# PBANKA_0501300 (DNA polymerase delta catalytic subunit, putative) in Plasmodium berghei

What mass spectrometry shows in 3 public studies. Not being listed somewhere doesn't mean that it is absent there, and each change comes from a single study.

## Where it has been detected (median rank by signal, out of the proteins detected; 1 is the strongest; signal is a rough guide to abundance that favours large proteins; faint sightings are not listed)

- zygotes	no. 750 of 1200 (1 study)

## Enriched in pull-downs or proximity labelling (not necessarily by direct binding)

- mCherry-PP1c pull-down vs wild-type control pull-down — anti-RFP pull-downs from Plasmodium berghei ANKA gametocytes — 2.4x (n=5)
- EB1-GFP pull-down vs GFP alone — activated male gametocytes of Plasmodium berghei ANKA, anti-GFP pull-downs — quantified only in EB1-GFP (n=2)
- mCherry-PP1c pull-down vs wild-type control pull-down — anti-RFP pull-downs from Plasmodium berghei ANKA schizonts — 4.8x (n=5)